## Ugt2b34 – UDP-glucuronosyltransferase in Rattus norvegicus

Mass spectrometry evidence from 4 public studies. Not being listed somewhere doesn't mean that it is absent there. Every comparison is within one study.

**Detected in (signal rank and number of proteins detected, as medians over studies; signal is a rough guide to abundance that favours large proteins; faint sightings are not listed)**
• liver; #1600 of 3400 (3 studies, 540 to 2600)

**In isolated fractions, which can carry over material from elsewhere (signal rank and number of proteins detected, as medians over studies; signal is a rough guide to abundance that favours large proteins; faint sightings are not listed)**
• liver, microsomes; #340 of 5400 (1 study)

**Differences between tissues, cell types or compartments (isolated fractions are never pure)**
• Rattus norvegicus | brain vs liver | quantified only in liver (n=3)
• Rattus norvegicus | kidney vs liver | 5.6-fold lower (n=3)
• Rattus norvegicus | testis vs liver | 11-fold lower (n=3)